== 5567037 Malic enzyme, Aedes aegypti ==

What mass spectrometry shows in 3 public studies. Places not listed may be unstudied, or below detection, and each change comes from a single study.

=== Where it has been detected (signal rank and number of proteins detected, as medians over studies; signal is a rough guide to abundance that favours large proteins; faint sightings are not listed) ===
* testis (Aedes aegypti with Wolbachia pipientis)	no. 98 of 2400 (1 study)
* Aag-2 cells	no. 96 of 1400 (1 study)
* Aag-2 cells (Aedes aegypti with Chikungunya virus)	no. 95 of 1300 (1 study)
* larva	no. 310 of 860 (1 study)
* embryo (Aedes aegypti with Wolbachia pipientis)	no. 610 of 1000 (1 study)

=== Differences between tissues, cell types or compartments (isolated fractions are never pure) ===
* Aedes aegypti; early embryo vs testis: 4.6× lower (n=3)